# non-specific serine/threonine protein kinase (Ttbk1) in Rattus norvegicus

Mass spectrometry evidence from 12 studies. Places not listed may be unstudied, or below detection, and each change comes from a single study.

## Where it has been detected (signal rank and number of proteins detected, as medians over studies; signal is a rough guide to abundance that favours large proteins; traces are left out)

* spinal cord; no. 2100 of 6700 (2 studies, 540 to 3600)
* testis; no. 2200 of 5600 (1 study)
* hippocampus; no. 2700 of 8000 (3 studies, 2400 to 4000)
* skeletal muscle; no. 2000 of 3400 (1 study)
* lung; no. 2600 of 5100 (1 study)
* cerebral cortex; no. 2400 of 3900 (1 study)
* nucleus accumbens; no. 3300 of 5900 (2 studies, 3100 to 3500)
* frontal cortex; no. 3600 of 5800 (2 studies, 3100 to 4000)
* cerebellar white matter; no. 3300 of 4900 (1 study)
* cerebellum molecular layer; no. 3500 of 5100 (1 study)

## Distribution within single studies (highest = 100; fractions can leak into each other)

* skeletal muscle 100, testis 46, lung 34, kidney 4

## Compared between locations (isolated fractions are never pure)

* Rattus norvegicus | lung vs kidney | 8-fold higher (n=4)
* Rattus norvegicus | leg muscle vs kidney | 28-fold higher (n=4)
* Rattus norvegicus | testis vs kidney | 12-fold higher (n=4)